Proteus mirabilis UDP-N-acetylglucosamine 1-carboxyvinyltransferase (murA) [B4EXL1]

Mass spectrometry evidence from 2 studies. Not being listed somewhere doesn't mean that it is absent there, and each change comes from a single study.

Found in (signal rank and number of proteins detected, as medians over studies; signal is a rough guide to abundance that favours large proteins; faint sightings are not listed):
• cultured cells	no. 330 of 1700 (1 study)
• biofilm (Proteus mirabilis with Escherichia coli)	no. 1800 of 5300 (1 study)
• biofilm (Proteus mirabilis with Enterococcus faecalis)	no. 1800 of 5000 (1 study)
• biofilm (Proteus mirabilis with Escherichia coli with Enterococcus faecalis)	no. 2000 of 5700 (1 study)